Pseudomonas aeruginosa Tripartite tricarboxylate transporter substrate binding protein (PA0754)

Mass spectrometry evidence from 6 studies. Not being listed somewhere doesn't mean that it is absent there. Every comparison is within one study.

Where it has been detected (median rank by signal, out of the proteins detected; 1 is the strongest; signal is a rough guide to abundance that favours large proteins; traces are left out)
* cultured cells: rank 1400 of 3400 (5 studies, 140 to 2000)

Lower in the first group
* aztreonam (4 h) vs untreated 4 h control — Pseudomonas aeruginosa clinical isolate LESB58 grown in cation-adjusted Mueller-Hinton broth — 8.1× (n=4)
* carbenicillin (4 h) vs untreated 4 h control — Pseudomonas aeruginosa clinical isolate LESB58 grown in cation-adjusted Mueller-Hinton broth — 8.6× (n=4)
* piperacillin (4 h) vs untreated 4 h control — Pseudomonas aeruginosa clinical isolate LESB58 grown in cation-adjusted Mueller-Hinton broth — 7.6× (n=4)
* carbenicillin (4 h) vs untreated 4 h control — Pseudomonas aeruginosa clinical isolate LESlike1 grown in cation-adjusted Mueller-Hinton broth — 2.2× (n=4)

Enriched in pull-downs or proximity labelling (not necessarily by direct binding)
* heme probe IW39 vs DMSO, cells grown in minimal medium — probe-labelled, biotin-enriched proteins from Pseudomonas aeruginosa PAO1 cells — 5.5× (n=4)
* heme probe IW02 vs DMSO — probe-labelled, biotin-enriched proteins from Pseudomonas aeruginosa PAO1 cells — 3.3× (n=4)